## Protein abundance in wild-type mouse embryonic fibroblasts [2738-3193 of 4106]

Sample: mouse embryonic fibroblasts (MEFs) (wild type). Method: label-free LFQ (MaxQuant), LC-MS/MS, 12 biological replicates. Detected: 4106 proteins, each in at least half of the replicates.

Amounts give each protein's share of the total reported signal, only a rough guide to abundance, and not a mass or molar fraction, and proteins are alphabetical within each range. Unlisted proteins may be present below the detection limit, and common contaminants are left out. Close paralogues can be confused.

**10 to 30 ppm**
Abcb1b (ATP-dependent translocase ABCB1); Abcc1 (Multidrug resistance-associated protein 1); Abcf3 (ATP-binding cassette sub-family F member 3); Abraxas2 (BRISC complex subunit Abraxas 2); Acp6 (Lysophosphatidic acid phosphatase type 6); Acsl1 (Long-chain-fatty-acid--CoA ligase 1); Acsl4 (Long-chain-fatty-acid--CoA ligase 4); Acsl5 (Long-chain-fatty-acid--CoA ligase 5); Adam10 (Disintegrin and metalloproteinase domain-containing protein 10); Ado (2-aminoethanethiol dioxygenase); Aebp1 (Adipocyte enhancer-binding protein 1); Aida (Axin interactor, dorsalization-associated protein).
Akt1s1 (Proline-rich AKT1 substrate 1); Alg1 (Chitobiosyldiphosphodolichol beta-mannosyltransferase); Alkbh3 (Alpha-ketoglutarate-dependent dioxygenase alkB homolog 3); Ampd2 (AMP deaminase 2); Anapc5 (Anaphase-promoting complex subunit 5); Ankhd1 (Ankyrin repeat and KH domain containing 1); Apoo (MICOS complex subunit Mic26); Appl2 (DCC-interacting protein 13-beta); Arf2 (ADP-ribosylation factor 2); Arfgef2 (Brefeldin A-inhibited guanine nucleotide-exchange protein 2); Arglu1 (Arginine and glutamate-rich protein 1); Arhgap35 (Rho GTPase-activating protein 35).
Arl2 (ADP-ribosylation factor-like protein 2); Arl6 (ADP-ribosylation factor-like protein 6); Armc1 (Armadillo repeat-containing protein 1); Ascc2 (Activating signal cointegrator 1 complex subunit 2); Ascc3 (Activating signal cointegrator 1 complex subunit 3); Ash2l (Set1/Ash2 histone methyltransferase complex subunit ASH2); Atg7 (Ubiquitin-like modifier-activating enzyme ATG7); Atl2 (Atlastin-2); Bag5 (BAG family molecular chaperone regulator 5); Bcar1 (Breast cancer anti-estrogen resistance protein 1); Bicd2 (Protein bicaudal D homolog 2); Bloc1s1 (Biogenesis of lysosome-related organelles complex 1 subunit 1).
Bphl (Serine hydrolase BPHL); Brcc3 (Lys-63-specific deubiquitinase BRCC36); Brk1 (Protein BRICK1); Btaf1 (B-TFIID TATA-box binding protein associated factor 1); Bysl (Bystin); Bzw2 (eIF5-mimic protein 1); Cand2 (Cullin-associated NEDD8-dissociated protein 2); Carmil1 (F-actin-uncapping protein LRRC16A); Casp7 (Caspase-7); Cc2d1b (Coiled-coil and C2 domain-containing protein 1B); Ccdc12 (Coiled-coil domain-containing protein 12); Cd276 (CD276 antigen).
Cd2ap (CD2-associated protein); Cdc123 (Translation initiation factor eIF2 assembly protein); Cdc34 (Ubiquitin-conjugating enzyme E2 R1); Cdc40 (Pre-mRNA-processing factor 17); Cdipt (CDP-diacylglycerol--inositol 3-phosphatidyltransferase); Cebpz (CCAAT/enhancer-binding protein zeta); Celf2 (CUGBP, Elav-like family member 2); Cers2 (Ceramide synthase 2); Chlsn (Cholesin); Cirbp (Cold-inducible RNA-binding protein); Cisd2 (CDGSH iron-sulfur domain-containing protein 2); Cit (Citron Rho-interacting kinase).
Ckap2 (Cytoskeleton-associated protein 2); Cks2 (Cyclin-dependent kinases regulatory subunit 2); Cmtr1 (Cap-specific mRNA (nucleoside-2'-O-)-methyltransferase 1); Cnot10 (CCR4-NOT transcription complex subunit 10); Commd10 (COMM domain-containing protein 10); Commd4 (COMM domain-containing protein 4); Commd5 (COMM domain-containing protein 5); Commd6 (COMM domain-containing protein 6); Cox7a2 (Cytochrome c oxidase subunit 7A2, mitochondrial); Cox7a2l (Cytochrome c oxidase subunit 7A2-like, mitochondrial); Cpsf1 (Cleavage and polyadenylation specificity factor subunit 1); Crlf3 (Cytokine receptor-like factor 3).
Ctr9 (RNA polymerase-associated protein CTR9 homolog); Cttnbp2nl (CTTNBP2 N-terminal-like protein); Cwc27 (Spliceosome-associated protein CWC27 homolog); Dad1 (Dolichyl-diphosphooligosaccharide--protein glycosyltransferase subunit DAD1); Dap3 (Small ribosomal subunit protein mS29); Dapk3 (Death-associated protein kinase 3); Dbr1 (Lariat debranching enzyme); Dcaf8 (DDB1- and CUL4-associated factor 8); Dcp1a (mRNA-decapping enzyme 1A); Dctn5 (Dynactin subunit 5); Dctn6 (Dynactin subunit 6); Ddx20 (Probable ATP-dependent RNA helicase DDX20).
Ddx56 (Probable ATP-dependent RNA helicase DDX56); Dhcr24 (Delta(24)-sterol reductase); Dhcr7 (7-dehydrocholesterol reductase); Dhx30 (ATP-dependent RNA helicase DHX30); Dhx36 (ATP-dependent DNA/RNA helicase DHX36); Dimt1 (Dimethyladenosine transferase); Dnajc5 (DnaJ homolog subfamily C member 5); Dnttip2 (Deoxynucleotidyltransferase terminal-interacting protein 2); Dock1 (Dedicator of cytokinesis protein 1); Dok1 (Docking protein 1); Dph6 (Diphthine--ammonia ligase); Dpp9 (Dipeptidyl peptidase 9).
Drap1 (Dr1-associated corepressor); Dus3l (tRNA-dihydrouridine(47) synthase [NAD(P)(+)]-like); Dvl2 (Segment polarity protein dishevelled homolog DVL-2); Echdc1 (Ethylmalonyl-CoA decarboxylase); Efemp2 (EGF-containing fibulin-like extracellular matrix protein 2); Efl1 (Elongation factor-like GTPase 1); Eif2s3y (Eukaryotic translation initiation factor 2 subunit 3, Y-linked); Elp2 (Elongator complex protein 2); Elp3 (Elongator complex protein 3); Emg1 (Ribosomal RNA small subunit methyltransferase NEP1); Eml4 (Echinoderm microtubule-associated protein-like 4); Ep300 (Histone acetyltransferase p300).
Epb41l1 (Band 4.1-like protein 1); Epdr1 (Mammalian ependymin-related protein 1); Eppk1 (Epiplakin); Ercc6l (DNA excision repair protein ERCC-6-like); Erlec1 (Endoplasmic reticulum lectin 1); Exoc1 (Exocyst complex component 1); Exoc2 (Exocyst complex component 2); Exoc5 (Exocyst complex component 5); Exoc8 (Exocyst complex component 8); Exog (Nuclease EXOG, mitochondrial); Exosc1 (Exosome complex component CSL4); Exosc5 (Exosome complex component RRP46).
Exosc6 (Exosome complex component MTR3); Exosc7 (Exosome complex exonuclease RRP42); Exosc8 (Exosome complex component RRP43); Exosc9 (Exosome complex component RRP45); Eya4 (Protein phosphatase EYA4); Fads2 (Acyl-CoA 6-desaturase); Fads3 (Fatty acid desaturase 3); Fcho2 (F-BAR domain only protein 2); Fhod1 (FH1/FH2 domain-containing protein 1); Ftsj1 (tRNA (cytidine(32)/guanosine(34)-2'-O)-methyltransferase); Gabarap/Gabarapl1 (Gamma-aminobutyric acid receptor-associated protein); Gabarapl2 (Gamma-aminobutyric acid receptor-associated protein-like 2).
Gak (Cyclin-G-associated kinase); Gas1 (Growth arrest-specific protein 1); Gatad2a (Transcriptional repressor p66 alpha); Ggact (Gamma-glutamylaminecyclotransferase); Gins2 (DNA replication complex GINS protein PSF2); Gins4 (DNA replication complex GINS protein SLD5); Gmpr2 (GMP reductase 2); Golt1b (Vesicle transport protein GOT1B); Gosr2 (Golgi SNAP receptor complex member 2); Gphn (Gephyrin); Gpnmb (Transmembrane glycoprotein NMB); Gsk3a (Glycogen synthase kinase-3 alpha).
Gtf2e1 (General transcription factor IIE subunit 1); Gtf2e2 (General transcription factor IIE subunit 2); Guk1 (Guanylate kinase); Hacd3 (Very-long-chain (3R)-3-hydroxyacyl-CoA dehydratase 3); Hdac7 (Histone deacetylase 7); Herc4 (Probable E3 ubiquitin-protein ligase HERC4); Hgh1 (Protein HGH1 homolog); Homer3 (Homer protein homolog 3); Hpf1 (Histone PARylation factor 1); Hsd17b7 (3-keto-steroid reductase/17-beta-hydroxysteroid dehydrogenase 7); Hsdl2 (Hydroxysteroid dehydrogenase-like protein 2); Hspb6 (Heat shock protein beta-6).
Hspbp1 (Hsp70-binding protein 1); Htra1 (Serine protease HTRA1); Hypk (Huntingtin-interacting protein K); Iah1 (Isoamyl acetate-hydrolyzing esterase 1 homolog); Ifitm2 (Interferon-induced transmembrane protein 2); Ikbkg (NF-kappa-B essential modulator); Impact (Protein IMPACT); Ints1 (Integrator complex subunit 1); Iqgap3 (IQ motif containing GTPase activating protein 3); Isg15 (Ubiquitin-like protein ISG15); Isoc2a (Isochorismatase domain-containing protein 2A); Isy1 (Pre-mRNA-splicing factor ISY1 homolog).
Iws1 (Protein IWS1 homolog); Jak1 (Tyrosine-protein kinase JAK1); Kcmf1 (E3 ubiquitin-protein ligase KCMF1); Kdm1a (Lysine-specific histone demethylase 1A); Kif13b (Kinesin-like protein); Kif20a (Kinesin-like protein KIF20A); Kirrel1 (Kin of IRRE-like protein 1); Kras (GTPase KRas); Krr1 (KRR1 small subunit processome component homolog); Lactb (Serine beta-lactamase-like protein LACTB, mitochondrial); Lama5 (Laminin subunit alpha-5); Lancl1 (Glutathione S-transferase LANCL1).
Larp4b (La-related protein 4B); Lemd3 (Inner nuclear membrane protein Man1); Lgals9 (Galectin-9); Lgalsl (Galectin-related protein); Llgl1 (Lethal(2) giant larvae protein homolog 1); Loxl1 (Lysyl oxidase homolog 1); Lrch3 (DISP complex protein LRCH3); Ltbp1 (Latent-transforming growth factor beta-binding protein 1); Mad1l1 (Mitotic spindle assembly checkpoint protein MAD1); Maged1 (Melanoma-associated antigen D1); Magt1 (Dolichyl-diphosphooligosaccharide--protein glycosyltransferase subunit MAGT1); Mak16 (Protein MAK16 homolog).
Man2b1 (Lysosomal alpha-mannosidase); Man2c1 (Alpha-mannosidase 2C1); Maob (Amine oxidase [flavin-containing] B); Mapre3 (Microtubule-associated protein RP/EB family member 3); Mbd2 (Methyl-CpG-binding domain protein 2); Mbnl2 (Muscleblind-like protein 2); Mcat (Malonyl-CoA-acyl carrier protein transacylase, mitochondrial); Mccc1 (Methylcrotonoyl-CoA carboxylase subunit alpha, mitochondrial); Mccc2 (Methylcrotonoyl-CoA carboxylase beta chain, mitochondrial); Med14 (Mediator of RNA polymerase II transcription subunit 14); Mfap1 (Microfibrillar-associated protein 1); Micall2 (MICAL-like protein 2).
Mmgt1 (ER membrane protein complex subunit 5); Mnat1 (CDK-activating kinase assembly factor MAT1); Mon2 (Protein MON2 homolog); Mphosph10 (U3 small nucleolar ribonucleoprotein protein MPP10); Mrpl1 (Large ribosomal subunit protein uL1m); Mrpl10 (Large ribosomal subunit protein uL10m); Mrpl11 (Large ribosomal subunit protein uL11m); Mrpl15 (Large ribosomal subunit protein uL15m); Mrpl39 (Large ribosomal subunit protein mL39); Mrpl4 (Large ribosomal subunit protein uL4m); Mrpl40 (Large ribosomal subunit protein mL40); Mrpl46 (Large ribosomal subunit protein mL46).
Mrpl49 (Large ribosomal subunit protein mL49); Mrpl50 (Large ribosomal subunit protein mL50); Mrpl9 (Large ribosomal subunit protein bL9m); Mrps18b (Small ribosomal subunit protein mS40); Mrps23 (Small ribosomal subunit protein mS23); Mrps30 (Large ribosomal subunit protein mL65); Mrps31 (Small ribosomal subunit protein mS31); Mrps35 (Small ribosomal subunit protein mS35); Mrps5 (Small ribosomal subunit protein uS5m); Msi2 (RNA-binding protein Musashi homolog 2); Mtco1 (Cytochrome c oxidase subunit 1); Naglu (Alpha-N-acetylglucosaminidase).
Ncbp2 (Nuclear cap-binding protein subunit 2); Ncor2 (Nuclear receptor corepressor 2); Ndc1 (Nucleoporin NDC1); Ndufaf2 (NADH dehydrogenase [ubiquinone] 1 alpha subcomplex assembly factor 2); Ndufb5 (NADH dehydrogenase [ubiquinone] 1 beta subcomplex subunit 5, mitochondrial); Ndufb6 (NADH dehydrogenase [ubiquinone] 1 beta subcomplex subunit 6); Nedd1 (Protein NEDD1); Nid1 (Nidogen-1); Nif3l1 (NIF3-like protein 1); Nipbl (Nipped-B-like protein); Nipsnap2 (Protein NipSnap homolog 2); Nipsnap3b (Protein NipSnap homolog 3B).
Nmd3 (60S ribosomal export protein NMD3); Nob1 (RNA-binding protein NOB1); Noc4l (Nucleolar complex protein 4 homolog); Nol11 (Nucleolar protein 11); Nol6 (Nucleolar protein 6); Nol9 (Polynucleotide 5'-hydroxyl-kinase NOL9); Nop16 (Nucleolar protein 16); Nradd (Death domain-containing membrane protein NRADD); Nrp1 (Neuropilin-1); Nsa2 (Ribosome biogenesis protein NSA2 homolog); Nt5dc2 (5'-nucleotidase domain containing 2); Nup188 (Nucleoporin NUP188).
Nvl (Nuclear valosin-containing protein-like); Optn (Optineurin); Os9 (Protein OS-9); Osbpl3 (Oxysterol-binding protein-related protein 3); Osbpl8 (Oxysterol-binding protein-related protein 8); Osgep (tRNA N6-adenosine threonylcarbamoyltransferase); Otud6b (Deubiquitinase OTUD6B); Pak1 (Serine/threonine-protein kinase PAK 1); Pbrm1 (Protein polybromo-1); Pbxip1 (Pre-B-cell leukemia transcription factor-interacting protein 1); Pcbd2 (Pterin-4-alpha-carbinolamine dehydratase 2); Pcbp4 (Poly(rC)-binding protein 4).
Pccb (Propionyl-CoA carboxylase beta chain, mitochondrial); Pclaf (PCNA-associated factor); Pcnt (Pericentrin); Pdcd2 (Programmed cell death protein 2); Pelo (Protein pelota homolog); Pfn2 (Profilin-2); Phc2 (Polyhomeotic-like protein 2); Phf6 (PHD finger protein 6); Pi4k2a (Phosphatidylinositol 4-kinase type 2-alpha); Pip4p1 (Type 1 phosphatidylinositol 4,5-bisphosphate 4-phosphatase); Pla2g15 (Lysosomal phospholipase A and acyltransferase); Plin4 (Perilipin-4).
Pml (Protein PML); Poglut2 (Protein O-glucosyltransferase 2); Pogz (Pogo transposable element with ZNF domain); Pola1 (DNA polymerase alpha catalytic subunit); Pola2 (DNA polymerase alpha subunit B); Pole3 (DNA polymerase epsilon subunit 3); Polr1a (DNA-directed RNA polymerase I subunit RPA1); Polr1d (DNA-directed RNA polymerases I and III subunit RPAC2); Ppat (Amidophosphoribosyltransferase); Ppm1b (Protein phosphatase 1B); Ppp1r10 (Serine/threonine-protein phosphatase 1 regulatory subunit 10); Ppwd1 (Peptidylprolyl isomerase domain and WD repeat-containing protein 1).
Pqbp1 (Polyglutamine-binding protein 1); Preb (Guanine nucleotide-exchange factor SEC12); Prim2 (DNA primase large subunit); Prkacb (cAMP-dependent protein kinase catalytic subunit beta); Prorsd1 (Prolyl-tRNA synthetase associated domain-containing protein 1); Prpf38b (Pre-mRNA-splicing factor 38B); Prpsap2 (Phosphoribosyl pyrophosphate synthase-associated protein 2); Psmf1 (Proteasome inhibitor PI31 subunit); Ptbp2 (Polypyrimidine tract-binding protein 2); Pten (Phosphatidylinositol 3,4,5-trisphosphate 3-phosphatase and dual-specificity protein phosphatase PTEN); Pter (N-acetyltaurine hydrolase); Ptgr2 (Prostaglandin reductase 2).
Ptgs1 (Prostaglandin G/H synthase 1); Ptp4a2 (Protein tyrosine phosphatase type IVA 2); Ptpn2 (Tyrosine-protein phosphatase non-receptor type 2); Ptrh1 (Probable peptidyl-tRNA hydrolase); Ptx3 (Pentraxin-related protein PTX3); Pum1 (Pumilio homolog 1); Pus1 (Pseudouridylate synthase 1 homolog); Pycr1 (Pyrroline-5-carboxylate reductase 1, mitochondrial); Q6PIU9 (Uncharacterized protein FLJ45252 homolog); Rab11fip5 (Rab11 family-interacting protein 5); Rab3gap2 (Rab3 GTPase-activating protein non-catalytic subunit); Rab4b (Ras-related protein Rab-4B).
Rabep1 (Rab GTPase-binding effector protein 1); Ranbp9 (Ran-binding protein 9); Rbm10 (RNA-binding protein 10); Rbm27 (RNA-binding protein 27); Renbp (N-acylglucosamine 2-epimerase); Rfk (Riboflavin kinase); Rhot1 (Mitochondrial Rho GTPase 1); Ripor1 (Rho family-interacting cell polarization regulator 1); Rnf126 (E3 ubiquitin-protein ligase RNF126); Rnf13 (E3 ubiquitin-protein ligase RNF13); Ror2 (Tyrosine-protein kinase transmembrane receptor ROR2); Rpap3 (RNA polymerase II-associated protein 3).
Rpl7l1 (Large ribosomal subunit protein uL30-like 1); Rpp30 (Ribonuclease P protein subunit p30); Rrp1 (Ribosomal RNA processing protein 1 homolog A); Rtf2 (Replication termination factor 2); Rwdd4 (RWD domain-containing protein 4); Sap30bp (SAP30-binding protein); Scaf8 (SR-related and CTD-associated factor 8); Sccpdh (Saccharopine dehydrogenase-like oxidoreductase); Sec24a (Protein transport protein Sec24A); Selenof (Selenoprotein F); Serf2/Serf1 (Small EDRK-rich factor 2); Serhl (Serine hydrolase-like protein).
Serpinb9 (Leukocyte elastase inhibitor); Setd3 (Actin-histidine N-methyltransferase); Setd7 (Histone-lysine N-methyltransferase SETD7); Sfr1 (Swi5-dependent recombination DNA repair protein 1 homolog); Sh3pxd2a (SH3 and PX domain-containing protein 2A); Sigmar1 (Sigma non-opioid intracellular receptor 1); Sil1 (Nucleotide exchange factor SIL1); Sirt2 (NAD-dependent protein deacetylase sirtuin-2); Slc16a1 (Monocarboxylate transporter 1); Slc35a4; Slc44a2 (Choline transporter-like protein 2); Slc4a1ap (Solute carrier family 4 (anion exchanger), member 1, adaptor protein).
Slc5a3 (Sodium/myo-inositol cotransporter); Smad4 (Mothers against decapentaplegic homolog 4); Smpd4 (Sphingomyelin phosphodiesterase 4); Smpdl3b (Acid sphingomyelinase-like phosphodiesterase 3b); Snap29 (Synaptosomal-associated protein 29); Snx17 (Sorting nexin-17); Snx8 (Sorting nexin-8); Sorcs2 (VPS10 domain-containing receptor SorCS2); Spg21 (Maspardin); Sptlc2 (Serine palmitoyltransferase 2); Srsf4 (Serine/arginine-rich splicing factor 4); Stat5b (Signal transducer and activator of transcription 5B).
Stat6 (Signal transducer and transcription activator 6); Stim1 (Stromal interaction molecule 1); Stk38 (Serine/threonine-protein kinase 38); Strip1 (Striatin-interacting protein 1); Strn4 (Striatin-4); Stx18 (Syntaxin-18); Stx4 (Syntaxin-4); Stx8 (Syntaxin-8); Stxbp3 (Syntaxin-binding protein 3); Suox (Sulfite oxidase, mitochondrial); Synj2bp (Synaptojanin-2-binding protein); Tapbp (Tapasin).
Tbc1d8b (TBC1 domain family member 8B); Tbcc (Tubulin-specific chaperone C); Tbx15 (T-box transcription factor TBX15); Tead1 (Transcriptional enhancer factor TEF-1); Tfip11 (Tuftelin-interacting protein 11); Tgm2 (Protein-glutamine gamma-glutamyltransferase 2); Thoc5 (THO complex subunit 5 homolog); Thoc6 (THO complex subunit 6 homolog); Tmem126a (Transmembrane protein 126A); Tmem165 (Putative divalent cation/proton antiporter TMEM165); Tmem167a (Protein kish-A); Tmlhe (Trimethyllysine dioxygenase, mitochondrial).
Tmx4 (Thioredoxin-related transmembrane protein 4); Tns1 (Tensin-1); Tomm20 (Mitochondrial import receptor subunit TOM20 homolog); Tpbg (Trophoblast glycoprotein); Trappc13 (Trafficking protein particle complex subunit 13); Trim16 (Tripartite motif-containing protein 16); Trim3 (Tripartite motif-containing protein 3); Trio (Triple functional domain protein); Trip13 (Pachytene checkpoint protein 2 homolog); Trmt1 (tRNA (guanine(26)-N(2))-dimethyltransferase); Trmt2a (tRNA (uracil-5-)-methyltransferase homolog A); Tubgcp2 (Gamma-tubulin complex component 2).
Ube2g1 (Ubiquitin-conjugating enzyme E2 G1); Ube2o ((E3-independent) E2 ubiquitin-conjugating enzyme UBE2O); Ube3c (Ubiquitin-protein ligase E3C); Ubl7 (Ubiquitin-like protein 7); Uqcr10 (Cytochrome b-c1 complex subunit 9); Usp19 (Ubiquitin carboxyl-terminal hydrolase 19); Utp14a (U3 small nucleolar RNA-associated protein 14 homolog A); Utp15 (U3 small nucleolar RNA-associated protein 15 homolog); Vcam1 (Vascular cell adhesion protein 1); Vma22 (Vacuolar ATPase assembly protein VMA22); Vps11 (Vacuolar protein sorting-associated protein 11 homolog); Vps13c (Intermembrane lipid transfer protein VPS13C).
Vps33a (Vacuolar protein sorting-associated protein 33A); Vps37b (Vacuolar protein sorting-associated protein 37B); Vps52 (Vacuolar protein sorting-associated protein 52 homolog); Vrk1 (Serine/threonine-protein kinase VRK1); Vwa8 (von Willebrand factor A domain-containing protein 8); Washc1 (WASH complex subunit 1); Wasl (Actin nucleation-promoting factor WASL); Wdhd1 (WD repeat and HMG-box DNA-binding protein 1); Wdr11 (WD repeat-containing protein 11); Wdr3 (WD repeat-containing protein 3); Wls (Protein wntless homolog); Xpo7 (Exportin-7).
Yars2 (Tyrosine--tRNA ligase, mitochondrial); Yif1b (Protein YIF1B); Ylpm1 (YLP motif-containing protein 1); Zc3h14 (Zinc finger CCCH domain-containing protein 14); Zc3h7b (Zinc finger CCCH type containing 7B); Zfyve26 (Zinc finger FYVE domain-containing protein 26); Znf330 (Zinc finger protein 330); Zng1 (Zinc-regulated GTPase metalloprotein activator 1); Zwint (Outer kinetochore KNL1 complex subunit ZWINT).

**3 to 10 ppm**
Abhd10 (Palmitoyl-protein thioesterase ABHD10, mitochondrial); Anapc4 (Anaphase-promoting complex subunit 4); Arhgap5 (Rho GTPase-activating protein 5); Cog3 (Conserved oligomeric Golgi complex subunit 3); Crybg1 (Crystallin beta-gamma domain containing 1); Dcaf13 (DDB1- and CUL4-associated factor 13); Dpy30 (Protein dpy-30 homolog); Efr3a (Protein EFR3 homolog A); Hdac6 (Protein deacetylase HDAC6); Mepce (7SK snRNA methylphosphate capping enzyme); Mrfap1 (MORF4 family-associated protein 1); Mrpl23 (Large ribosomal subunit protein uL23m); Mrtfb (Myocardin-related transcription factor B); Ncoa3 (Nuclear receptor coactivator 3); Nol3 (Nucleolar protein 3); Nop14 (Nucleolar protein 14); Ptpn12 (Tyrosine-protein phosphatase non-receptor type 12); Rab12 (Ras-related protein Rab-12); Rin1 (Ras and Rab interactor 1); Sdf4 (45 kDa calcium-binding protein).
Slc12a2 (Solute carrier family 12 member 2); Slit2 (Slit homolog 2 protein); Tbc1d10a (TBC1 domain family member 10A); Tbk1 (Serine/threonine-protein kinase TBK1); Trir (Telomerase RNA component interacting RNase); Tsc22d2 (TSC22 domain family protein 2); Wdr74 (WD repeat-containing protein 74).